dpysl5b (Collapsin response mediator protein 5.2) in Danio rerio

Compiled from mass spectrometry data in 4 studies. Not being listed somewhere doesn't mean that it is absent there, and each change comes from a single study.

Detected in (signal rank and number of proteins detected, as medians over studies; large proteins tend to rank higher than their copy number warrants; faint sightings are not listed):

larva; no. 440 of 6000 (1 study)
telencephalon; no. 220 of 700 (1 study)
tectum and habenula; no. 270 of 720 (1 study)
eye; no. 520 of 1700 (2 studies, 260 to 780)

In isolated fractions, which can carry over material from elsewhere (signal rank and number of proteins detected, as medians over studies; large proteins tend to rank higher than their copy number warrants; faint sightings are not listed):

retina photoreceptors, outer segments; no. 180 of 1000 (1 study)